Ntn4 (Netrin 4) in Rattus norvegicus

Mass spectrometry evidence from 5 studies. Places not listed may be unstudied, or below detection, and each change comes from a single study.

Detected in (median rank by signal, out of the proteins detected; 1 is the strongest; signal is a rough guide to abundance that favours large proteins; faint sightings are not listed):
- glomerulus | rank 2100 of 6200 (1 study)
- heart | rank 3600 of 6700 (1 study)
- neurointermediate lobe of pituitary | rank 4700 of 7400 (2 studies, 4000 to 5300)

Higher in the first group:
- 7-day myotubes vs undifferentiated myoblasts [membrane-enriched fraction of rat L6 myoblast cell line differentiated into myotubes]: 1.4x (n=3)

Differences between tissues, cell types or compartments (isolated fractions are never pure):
- tubules vs glomeruli, after ex vivo perifusion [Rattus norvegicus]: 13x lower (n=3)